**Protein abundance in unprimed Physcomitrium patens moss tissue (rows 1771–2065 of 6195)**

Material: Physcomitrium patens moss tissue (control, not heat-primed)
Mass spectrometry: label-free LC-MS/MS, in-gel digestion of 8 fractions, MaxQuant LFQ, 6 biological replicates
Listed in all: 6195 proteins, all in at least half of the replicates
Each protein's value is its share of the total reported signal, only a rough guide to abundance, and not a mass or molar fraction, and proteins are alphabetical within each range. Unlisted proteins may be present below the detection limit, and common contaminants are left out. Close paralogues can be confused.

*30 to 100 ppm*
ArfB22 (Arf6/ArfB-family small GTPase) from Physcomitrium patens; BET1A2 (Qc-SNARE, BET1-family) from Physcomitrium patens; GATA (Glutamyl-tRNA(Gln) amidotransferase subunit A, chloroplastic/mitochondrial) from Physcomitrella patens; GSTI1 (Iota class glutathione S-transferase) from Physcomitrium patens; GSTT1 (Predicted protein) from Physcomitrium patens; HCP1501 (Sin3 complex component) from Physcomitrella patens; ndhA (NAD(P)H-quinone oxidoreductase subunit 1, chloroplastic) from Physcomitrium patens; ndhE (NAD(P)H-quinone oxidoreductase subunit 4L, chloroplastic) from Physcomitrium patens; P12081xps; PHY5b (Phytochrome) from Physcomitrium patens; PHYPADRAFT_105032 (Superoxide dismutase) from Physcomitrella patens; PHYPADRAFT_105198 (Pyridoxal phosphate homeostasis protein) from Physcomitrium patens; PHYPADRAFT_105325 (Predicted protein) from Physcomitrella patens; PHYPADRAFT_105480 (Uncharacterized protein) from Physcomitrium patens; PHYPADRAFT_105993 (Pyruvate dehydrogenase E1 component subunit alpha) from Physcomitrium patens.
PHYPADRAFT_106167 (Band 7 domain-containing protein) from Physcomitrium patens; PHYPADRAFT_106599 (Serpin domain-containing protein) from Physcomitrium patens; PHYPADRAFT_107162 (RNA helicase) from Physcomitrium patens; PHYPADRAFT_107463 (Predicted protein) from Physcomitrella patens; PHYPADRAFT_107993 (SNU114 homolog) from Physcomitrium patens; PHYPADRAFT_108017 (Methionine aminopeptidase 1) from Physcomitrium patens; PHYPADRAFT_109086 (BOS complex subunit NCLN) from Physcomitrium patens; PHYPADRAFT_109244 (peptide-methionine (S)-S-oxide reductase) from Physcomitrium patens; PHYPADRAFT_109682 (Predicted protein) from Physcomitrella patens; PHYPADRAFT_109862 (Cytochrome b5 heme-binding domain-containing protein) from Physcomitrium patens; PHYPADRAFT_110206 (Uncharacterized protein) from Physcomitrium patens; PHYPADRAFT_110588 (Acyl-[acyl-carrier-protein] desaturase) from Physcomitrium patens; PHYPADRAFT_110695 (Uncharacterized protein) from Physcomitrium patens; PHYPADRAFT_110763 (Uncharacterized protein) from Physcomitrella patens; PHYPADRAFT_110910 (Uncharacterized protein) from Physcomitrella patens.
PHYPADRAFT_111128 (phosphoenolpyruvate carboxykinase (ATP)) from Physcomitrium patens; PHYPADRAFT_113118 (Predicted protein) from Physcomitrella patens; PHYPADRAFT_113487 (Uncharacterized protein) from Physcomitrella patens; PHYPADRAFT_113630 (Uncharacterized protein) from Physcomitrella patens; PHYPADRAFT_113688 (Uncharacterized protein) from Physcomitrella patens; PHYPADRAFT_11406 (Predicted protein) from Physcomitrella patens; PHYPADRAFT_115387 (Predicted protein) from Physcomitrella patens; PHYPADRAFT_116785 (Predicted protein) from Physcomitrella patens; PHYPADRAFT_117470 (Predicted protein) from Physcomitrella patens; PHYPADRAFT_118004 (Predicted protein) from Physcomitrella patens; PHYPADRAFT_118241 (Predicted protein) from Physcomitrella patens; PHYPADRAFT_118542 (Predicted protein) from Physcomitrella patens; PHYPADRAFT_118598 (Predicted protein) from Physcomitrella patens; PHYPADRAFT_119267 (Glutathione synthetase) from Physcomitrium patens; PHYPADRAFT_119898 (Uncharacterized protein) from Physcomitrella patens.
PHYPADRAFT_120007 (Predicted protein) from Physcomitrella patens; PHYPADRAFT_120042 (Predicted protein) from Physcomitrella patens; PHYPADRAFT_120571 (Starch synthase, chloroplastic/amyloplastic) from Physcomitrella patens; PHYPADRAFT_120722 (Predicted protein) from Physcomitrella patens; PHYPADRAFT_120760 (Predicted protein) from Physcomitrella patens; PHYPADRAFT_120832 (Predicted protein) from Physcomitrella patens; PHYPADRAFT_121377 (Predicted protein) from Physcomitrella patens; PHYPADRAFT_122055 (Predicted protein) from Physcomitrella patens; PHYPADRAFT_122389 (Predicted protein) from Physcomitrella patens; PHYPADRAFT_122486 (Predicted protein) from Physcomitrella patens; PHYPADRAFT_122708 (Predicted protein) from Physcomitrella patens; PHYPADRAFT_124294 (Predicted protein) from Physcomitrella patens; PHYPADRAFT_124605 (Predicted protein) from Physcomitrella patens; PHYPADRAFT_124737 (Predicted protein) from Physcomitrella patens; PHYPADRAFT_124905 (Predicted protein) from Physcomitrella patens.
PHYPADRAFT_126053 (Predicted protein) from Physcomitrella patens; PHYPADRAFT_126089 (Predicted protein) from Physcomitrella patens; PHYPADRAFT_127848 (Predicted protein) from Physcomitrella patens; PHYPADRAFT_128227 (Predicted protein) from Physcomitrella patens; PHYPADRAFT_128768 (Predicted protein) from Physcomitrella patens; PHYPADRAFT_129273 (Predicted protein) from Physcomitrella patens; PHYPADRAFT_129553 (Predicted protein) from Physcomitrella patens; PHYPADRAFT_129864 (Predicted protein) from Physcomitrella patens; PHYPADRAFT_130646 (Protein disulfide-isomerase) from Physcomitrium patens; PHYPADRAFT_132686 (Predicted protein) from Physcomitrella patens; PHYPADRAFT_136027 (Predicted protein) from Physcomitrella patens; PHYPADRAFT_136145 (Predicted protein) from Physcomitrella patens; PHYPADRAFT_136591 (Predicted protein) from Physcomitrella patens; PHYPADRAFT_137519 (Predicted protein) from Physcomitrella patens; PHYPADRAFT_137947 (Predicted protein) from Physcomitrella patens.
PHYPADRAFT_138182 (Predicted protein) from Physcomitrella patens; PHYPADRAFT_139044 (Predicted protein) from Physcomitrella patens; PHYPADRAFT_139786 (Predicted protein) from Physcomitrella patens; PHYPADRAFT_139887 (Peptidyl-prolyl cis-trans isomerase) from Physcomitrella patens; PHYPADRAFT_140045 (Predicted protein) from Physcomitrella patens; PHYPADRAFT_140095 (Predicted protein) from Physcomitrella patens; PHYPADRAFT_141471 (Predicted protein) from Physcomitrella patens; PHYPADRAFT_142330 (Predicted protein) from Physcomitrella patens; PHYPADRAFT_142875 (Predicted protein) from Physcomitrella patens; PHYPADRAFT_143333 (Predicted protein) from Physcomitrella patens; PHYPADRAFT_145753 (Eukaryotic translation initiation factor 3 subunit H) from Physcomitrella patens; PHYPADRAFT_146180 (Eukaryotic translation initiation factor 3 subunit H) from Physcomitrella patens; PHYPADRAFT_146433 (Predicted protein) from Physcomitrella patens; PHYPADRAFT_146566 (Predicted protein) from Physcomitrella patens; PHYPADRAFT_147904 (Predicted protein) from Physcomitrella patens.
PHYPADRAFT_148115 (Predicted protein) from Physcomitrella patens; PHYPADRAFT_148437 (Predicted protein) from Physcomitrella patens; PHYPADRAFT_148901 (Predicted protein) from Physcomitrella patens; PHYPADRAFT_149277 (Predicted protein) from Physcomitrella patens; PHYPADRAFT_149765 (Predicted protein) from Physcomitrella patens; PHYPADRAFT_149913 (Predicted protein) from Physcomitrella patens; PHYPADRAFT_150920 (Predicted protein) from Physcomitrella patens; PHYPADRAFT_152661 (Predicted protein) from Physcomitrella patens; PHYPADRAFT_153003 (Predicted protein) from Physcomitrella patens; PHYPADRAFT_155277 (glucose-6-phosphate 1-epimerase) from Physcomitrium patens; PHYPADRAFT_155877 (Predicted protein) from Physcomitrella patens; PHYPADRAFT_156277 (Predicted protein) from Physcomitrella patens; PHYPADRAFT_158543 (Uncharacterized protein) from Physcomitrium patens; PHYPADRAFT_158810 (Clathrin heavy chain) from Physcomitrium patens; PHYPADRAFT_159947 (Predicted protein) from Physcomitrella patens.
PHYPADRAFT_160011 (Uncharacterized protein) from Physcomitrium patens; PHYPADRAFT_160810 (Predicted protein) from Physcomitrella patens; PHYPADRAFT_160822 (VWFA domain-containing protein) from Physcomitrium patens; PHYPADRAFT_161063 (Peptidase M20 dimerisation domain-containing protein) from Physcomitrium patens; PHYPADRAFT_161172 (DNA-directed RNA polymerase III subunit RPC5) from Physcomitrium patens; PHYPADRAFT_161327 (Golgi to ER traffic protein 4 homolog) from Physcomitrium patens; PHYPADRAFT_161887 (Reticulon-like protein) from Physcomitrium patens; PHYPADRAFT_161889 (Predicted protein) from Physcomitrella patens; PHYPADRAFT_161926 (Peptidase M6-like domain-containing protein) from Physcomitrium patens; PHYPADRAFT_162466 (Methyltransferase) from Physcomitrium patens; PHYPADRAFT_162474 (Large ribosomal subunit protein mL43) from Physcomitrium patens; PHYPADRAFT_163089 (Predicted protein) from Physcomitrella patens; PHYPADRAFT_163219 (Predicted protein) from Physcomitrella patens; PHYPADRAFT_163274 (Predicted protein) from Physcomitrella patens; PHYPADRAFT_163308 (Ferric reductase-like transmembrane component) from Physcomitrella patens.
PHYPADRAFT_16354 (Predicted protein) from Physcomitrella patens; PHYPADRAFT_164339 (DUF6817 domain-containing protein) from Physcomitrium patens; PHYPADRAFT_164395 (Protein LOW PSII ACCUMULATION 1, chloroplastic) from Physcomitrium patens; PHYPADRAFT_165109 (Predicted protein) from Physcomitrella patens; PHYPADRAFT_165449 (Serine/threonine-protein phosphatase) from Physcomitrium patens; PHYPADRAFT_166114 ((S)-2-hydroxy-acid oxidase) from Physcomitrium patens; PHYPADRAFT_166189 (Predicted protein) from Physcomitrella patens; PHYPADRAFT_166882 (Predicted protein) from Physcomitrella patens; PHYPADRAFT_168518 (Predicted protein) from Physcomitrella patens; PHYPADRAFT_168755 (Predicted protein) from Physcomitrella patens; PHYPADRAFT_168879 (indole-3-glycerol-phosphate synthase) from Physcomitrium patens; PHYPADRAFT_169488 (Predicted protein) from Physcomitrella patens; PHYPADRAFT_170330 (Predicted protein) from Physcomitrella patens; PHYPADRAFT_170712 (Polyadenylate-binding protein) from Physcomitrium patens; PHYPADRAFT_170947 (Predicted protein) from Physcomitrella patens.
PHYPADRAFT_170978 (Predicted protein) from Physcomitrella patens; PHYPADRAFT_171035 (SAP domain-containing protein) from Physcomitrium patens; PHYPADRAFT_172526 (Predicted protein) from Physcomitrella patens; PHYPADRAFT_173029 (Uncharacterized protein) from Physcomitrium patens; PHYPADRAFT_173536 (Predicted protein) from Physcomitrella patens; PHYPADRAFT_173674 (EF-hand domain-containing protein) from Physcomitrium patens; PHYPADRAFT_174245 (E1 ubiquitin-activating enzyme) from Physcomitrium patens; PHYPADRAFT_174459 (Probable alanine--tRNA ligase, chloroplastic) from Physcomitrella patens; PHYPADRAFT_175161 (Coatomer subunit alpha) from Physcomitrella patens; PHYPADRAFT_176214 (Predicted protein) from Physcomitrella patens; PHYPADRAFT_176782 (Predicted protein) from Physcomitrella patens; PHYPADRAFT_178386 (DNA-directed RNA polymerases I, II, and III subunit RPABC3) from Physcomitrium patens; PHYPADRAFT_178664 (PCI domain-containing protein) from Physcomitrium patens; PHYPADRAFT_178951 (Predicted protein) from Physcomitrella patens; PHYPADRAFT_179436 (Cell wall hydroxyproline-rich glycoprotein) from Physcomitrium patens.
PHYPADRAFT_179503 (Predicted protein) from Physcomitrella patens; PHYPADRAFT_179517 (Glucose-6-phosphate 1-dehydrogenase) from Physcomitrella patens; PHYPADRAFT_180517 (Glutaredoxin-dependent peroxiredoxin) from Physcomitrium patens; PHYPADRAFT_180534 (Predicted protein) from Physcomitrella patens; PHYPADRAFT_182124 (Importin N-terminal domain-containing protein) from Physcomitrium patens; PHYPADRAFT_182238 (Amidophosphoribosyltransferase) from Physcomitrella patens; PHYPADRAFT_183181 (Importin subunit alpha) from Physcomitrium patens; PHYPADRAFT_183518 (methionine--tRNA ligase) from Physcomitrium patens; PHYPADRAFT_184776 (protein disulfide-isomerase) from Physcomitrium patens; PHYPADRAFT_185788 (Strictosidine synthase conserved region domain-containing protein) from Physcomitrium patens; PHYPADRAFT_188533 (NADH dehydrogenase [ubiquinone] 1 beta subcomplex subunit 7) from Physcomitrium patens; PHYPADRAFT_189559 (UDP-glucose 6-dehydrogenase) from Physcomitrium patens; PHYPADRAFT_190037 (Eukaryotic translation initiation factor 3 subunit C) from Physcomitrium patens; PHYPADRAFT_191307 (Predicted protein) from Physcomitrella patens; PHYPADRAFT_192456 (Xylose isomerase) from Physcomitrella patens.
PHYPADRAFT_193208 (Predicted protein) from Physcomitrella patens; PHYPADRAFT_19336 (Predicted protein) from Physcomitrella patens; PHYPADRAFT_19427 (Predicted protein) from Physcomitrella patens; PHYPADRAFT_194340 (PUA domain-containing protein) from Physcomitrium patens; PHYPADRAFT_194395 (Complex III subunit VII) from Physcomitrium patens; PHYPADRAFT_19696 (Predicted protein) from Physcomitrella patens; PHYPADRAFT_197616 (Dynamin-related GTPase) from Physcomitrium patens; PHYPADRAFT_199147 (Predicted protein) from Physcomitrella patens; PHYPADRAFT_199405 (Predicted protein) from Physcomitrella patens; PHYPADRAFT_199515 (SHSP domain-containing protein) from Physcomitrium patens; PHYPADRAFT_200110 (Starch synthase, chloroplastic/amyloplastic) from Physcomitrella patens; PHYPADRAFT_200163 (Predicted protein) from Physcomitrella patens; PHYPADRAFT_201825 (Transmembrane 9 superfamily member) from Physcomitrella patens; PHYPADRAFT_202952 (Cytochrome b5 heme-binding domain-containing protein) from Physcomitrium patens; PHYPADRAFT_205071 (Serine-threonine kinase receptor-associated protein) from Physcomitrium patens.
PHYPADRAFT_205551 (Nascent polypeptide-associated complex subunit beta) from Physcomitrium patens; PHYPADRAFT_206047 (Predicted protein) from Physcomitrella patens; PHYPADRAFT_206243 (4-hydroxy-3-methylbut-2-enyl diphosphate reductase) from Physcomitrium patens; PHYPADRAFT_206554 (Glucosamine 6-phosphate N-acetyltransferase) from Physcomitrium patens; PHYPADRAFT_206558 (Uncharacterized protein) from Physcomitrium patens; PHYPADRAFT_206630 (Predicted protein) from Physcomitrella patens; PHYPADRAFT_206902 (Sm domain-containing protein) from Physcomitrium patens; PHYPADRAFT_207297 (Predicted protein) from Physcomitrella patens; PHYPADRAFT_207358 (Large ribosomal subunit protein uL18 C-terminal eukaryotes domain-containing protein) from Physcomitrium patens; PHYPADRAFT_208593 (Predicted protein) from Physcomitrella patens; PHYPADRAFT_20962 (Predicted protein) from Physcomitrella patens; PHYPADRAFT_211347 (HR-like lesion-inducer) from Physcomitrium patens; PHYPADRAFT_211874 (Eukaryotic translation initiation factor 3 subunit A) from Physcomitrella patens; PHYPADRAFT_212771 (V-type proton ATPase subunit G) from Physcomitrium patens; PHYPADRAFT_212826 (Predicted protein) from Physcomitrella patens.
PHYPADRAFT_213150 (Coatomer subunit alpha) from Physcomitrium patens; PHYPADRAFT_213956 (Predicted protein) from Physcomitrella patens; PHYPADRAFT_214330 (Guanosine nucleotide diphosphate dissociation inhibitor) from Physcomitrium patens; PHYPADRAFT_214778 (allantoinase) from Physcomitrium patens; PHYPADRAFT_214893 (V-type proton ATPase subunit a) from Physcomitrium patens; PHYPADRAFT_215235 (Predicted protein) from Physcomitrella patens; PHYPADRAFT_215914 (Predicted protein) from Physcomitrella patens; PHYPADRAFT_216676 (Predicted protein) from Physcomitrella patens; PHYPADRAFT_216751 (UspA domain-containing protein) from Physcomitrium patens; PHYPADRAFT_216935 (Uncharacterized protein) from Physcomitrium patens; PHYPADRAFT_217532 (Importin N-terminal domain-containing protein) from Physcomitrium patens; PHYPADRAFT_218940 (non-specific serine/threonine protein kinase) from Physcomitrium patens; PHYPADRAFT_219047 (Predicted protein) from Physcomitrella patens; PHYPADRAFT_219750 (Hydroxymethylglutaryl-CoA synthase) from Physcomitrium patens; PHYPADRAFT_219952 (Chloroplast Tha4-2) from Physcomitrium patens.
PHYPADRAFT_221849 (AP complex subunit sigma) from Physcomitrium patens; PHYPADRAFT_223796 (Inosine-5-monophosphate dehydrogenase) from Physcomitrium patens; PHYPADRAFT_224194 (ER lumen protein retaining receptor) from Physcomitrium patens; PHYPADRAFT_224380 (Uncharacterized protein) from Physcomitrium patens; PHYPADRAFT_224802 (Predicted protein) from Physcomitrella patens; PHYPADRAFT_227044 (Predicted protein) from Physcomitrella patens; PHYPADRAFT_227694 (Predicted protein) from Physcomitrella patens; PHYPADRAFT_233062 (Oxysterol-binding protein) from Physcomitrium patens; PHYPADRAFT_233358 (Predicted protein) from Physcomitrella patens; PHYPADRAFT_233509 (Bola-like protein) from Physcomitrium patens; PHYPADRAFT_2562 (Predicted protein) from Physcomitrella patens; PHYPADRAFT_3342 (Predicted protein) from Physcomitrella patens; PHYPADRAFT_34227 (Predicted protein) from Physcomitrella patens; PHYPADRAFT_3880 (Predicted protein) from Physcomitrium patens; PHYPADRAFT_43218 (Predicted protein) from Physcomitrella patens.
PHYPADRAFT_46771 (Predicted protein) from Physcomitrella patens; PHYPADRAFT_47179 (Predicted protein) from Physcomitrella patens; PHYPADRAFT_56033 (Predicted protein) from Physcomitrella patens; PHYPADRAFT_56608 (Acetyl-coenzyme A synthetase) from Physcomitrella patens; PHYPADRAFT_56726 (glutamine--tRNA ligase) from Physcomitrium patens; PHYPADRAFT_59092 (Predicted protein) from Physcomitrella patens; PHYPADRAFT_59506 (Predicted protein) from Physcomitrella patens; PHYPADRAFT_5975 (Predicted protein) from Physcomitrella patens; PHYPADRAFT_60757 (Predicted protein) from Physcomitrella patens; PHYPADRAFT_60939 (Predicted protein) from Physcomitrella patens; PHYPADRAFT_61593 (Predicted protein) from Physcomitrella patens; PHYPADRAFT_61612 (Predicted protein) from Physcomitrella patens; PHYPADRAFT_62192 (pyridoxal kinase) from Physcomitrium patens; PHYPADRAFT_64728 (protein disulfide-isomerase) from Physcomitrium patens; PHYPADRAFT_64873 (Predicted protein) from Physcomitrella patens.
PHYPADRAFT_66343 (CMP/dCMP-type deaminase domain-containing protein) from Physcomitrium patens; PHYPADRAFT_77945 (Uncharacterized protein) from Physcomitrium patens; PHYPADRAFT_88027 (Predicted protein) from Physcomitrella patens; PHYPADRAFT_88116 (Predicted protein) from Physcomitrella patens; PHYPADRAFT_95924 (Predicted protein) from Physcomitrella patens; PHYPADRAFT_97381 (Predicted protein) from Physcomitrella patens; PHYPADRAFT_99968 (Predicted protein) from Physcomitrella patens; PpGH3L1 (GH3-like protein) from Physcomitrium patens; RabB12 (Rab2/RabB-family small GTPase) from Physcomitrium patens; RabC16 (Rab18/RabC-family small GTPase) from Physcomitrium patens; RabF2A2 (Rab5/RabF-family small GTPase) from Physcomitrium patens; rac2 (Rac-like GTP binding protein) from Physcomitrium patens; rps14 (Small ribosomal subunit protein uS14c) from Physcomitrium patens; RUVBL1501 (RuvB-like helicase) from Physcomitrium patens; SEC1A (SM/Sec1-family protein) from Physcomitrium patens.
THI1-3 (Thiamine thiazole synthase 3, chloroplastic) from Physcomitrium patens; TOC101 (Translocase of chloroplast 101, chloroplastic) from Physcomitrium patens.

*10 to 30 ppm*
GATB (Glutamyl-tRNA(Gln) amidotransferase subunit B, chloroplastic/mitochondrial) from Physcomitrium patens; GSTF10 (Phi class glutathione S-transferase) from Physcomitrium patens; PHYPADRAFT_105455 (Enoyl reductase (ER) domain-containing protein) from Physcomitrium patens; PHYPADRAFT_110219 (Mitochondrial import inner membrane translocase subunit) from Physcomitrium patens; PHYPADRAFT_110413 (TauD/TfdA-like domain-containing protein) from Physcomitrium patens; PHYPADRAFT_111318 (Starch synthase, chloroplastic/amyloplastic) from Physcomitrella patens; PHYPADRAFT_111562 (Predicted protein) from Physcomitrella patens; PHYPADRAFT_123059 (Predicted protein) from Physcomitrella patens; PHYPADRAFT_125254 (Predicted protein) from Physcomitrella patens; PHYPADRAFT_125340 (Predicted protein) from Physcomitrella patens; PHYPADRAFT_125825 (Predicted protein) from Physcomitrella patens; PHYPADRAFT_134320 (Predicted protein) from Physcomitrella patens; PHYPADRAFT_136475 (Predicted protein) from Physcomitrella patens; PHYPADRAFT_148216 (Predicted protein) from Physcomitrella patens; PHYPADRAFT_161559 (Predicted protein) from Physcomitrella patens; PHYPADRAFT_163834 (Ubiquitin-like domain-containing protein) from Physcomitrium patens; PHYPADRAFT_167564 (Trafficking protein particle complex subunit 2) from Physcomitrium patens; PHYPADRAFT_169012 (Rab11/RabA-family small GTPase) from Physcomitrium patens; PHYPADRAFT_169662 (Prohibitin) from Physcomitrium patens; PHYPADRAFT_175883 (Predicted protein) from Physcomitrella patens; PHYPADRAFT_175890 (Predicted protein) from Physcomitrella patens.
PHYPADRAFT_178475 (non-specific serine/threonine protein kinase) from Physcomitrium patens; PHYPADRAFT_182594 (PCI domain-containing protein) from Physcomitrium patens; PHYPADRAFT_184067 (26S proteasome regulatory subunit RPN7) from Physcomitrium patens; PHYPADRAFT_185304 (Inosine triphosphate pyrophosphatase) from Physcomitrium patens; PHYPADRAFT_192324 (Ribokinase) from Physcomitrium patens; PHYPADRAFT_194373 (Predicted protein) from Physcomitrella patens; PHYPADRAFT_195046 (COP9 signalosome complex subunit 4) from Physcomitrium patens; PHYPADRAFT_196153 (Predicted protein) from Physcomitrella patens; PHYPADRAFT_202204 (signal-recognition-particle GTPase) from Physcomitrium patens; PHYPADRAFT_219129 (AMP-dependent synthetase/ligase domain-containing protein) from Physcomitrium patens; PHYPADRAFT_220952 (Predicted protein) from Physcomitrella patens; PHYPADRAFT_226921 (Fructose-1,6-bisphosphatase, cytosolic) from Physcomitrium patens; PHYPADRAFT_234861 (Activator of Hsp90 ATPase AHSA1-like N-terminal domain-containing protein) from Physcomitrium patens; PHYPADRAFT_65371 (Predicted protein) from Physcomitrella patens; ppabcg16 (ATP-binding cassette transporter, subfamily G, member 16, group PDR protein PpABCG16) from Physcomitrella patens; RUVBL1503 (RuvB-like helicase) from Physcomitrium patens; VAMP71A2 (R-SNARE, VAMP71-family) from Physcomitrium patens.